## Gallus gallus Protein max (MAX)

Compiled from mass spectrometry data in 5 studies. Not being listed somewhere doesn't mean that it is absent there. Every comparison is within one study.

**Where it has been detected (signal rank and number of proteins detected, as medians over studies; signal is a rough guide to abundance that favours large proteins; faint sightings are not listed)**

bursa of Fabricius (Gallus gallus with Reticuloendotheliosis virus) | rank 2200 of 5600 (1 study)
DT40 cells | rank 2600 of 6100 (1 study)
brain | rank 3300 of 6300 (1 study)

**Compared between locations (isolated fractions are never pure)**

migrasomes (collagen) vs cell body, in Gallus gallus embryo cells: 3.9-fold lower (n=3)
migrasomes (trypsin) vs cell body, in Gallus gallus embryo cells: 4.4-fold lower (n=2)

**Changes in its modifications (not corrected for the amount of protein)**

S140+S144 phosphorylation (P52162): diapause (cold storage at 16 °C for about a week) vs fresh, in chicken embryos (blastoderm): 2.2-fold higher (n=3)
S140+S144 phosphorylation (P52162): 4 h incubation at 37.8 °C vs diapause, in chicken embryos (blastoderm): 3.1-fold lower (n=3)
S141 phosphorylation (P52162): 4 h incubation at 37.8 °C vs diapause, in chicken embryos (blastoderm): 1.3-fold lower (n=3)
S141+S142+S144 phosphorylation (P52162): diapause (cold storage at 16 °C for about a week) vs fresh, in chicken embryos (blastoderm): 1.4-fold higher (n=3)
S141+S142+S144 phosphorylation (P52162): 4 h incubation at 37.8 °C vs diapause, in chicken embryos (blastoderm): 1.7-fold lower (n=3)